## Pseudomonas aeruginosa PA14_12680 – Possible short-chain dehydrogenase

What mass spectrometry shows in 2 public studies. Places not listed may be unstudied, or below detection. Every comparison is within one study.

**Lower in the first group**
  nutrient-replete growth vs 48 h nitrogen starvation [Pseudomonas aeruginosa UCBPP-PA14 cells in MOPS minimal medium]: 32x (n=4)
  3 h vs 1 h of growth [Pseudomonas aeruginosa PA14 liquid cultures]: 1.5x (n=4)
  6 h vs 1 h of growth [Pseudomonas aeruginosa PA14 liquid cultures]: 1.8x (n=4)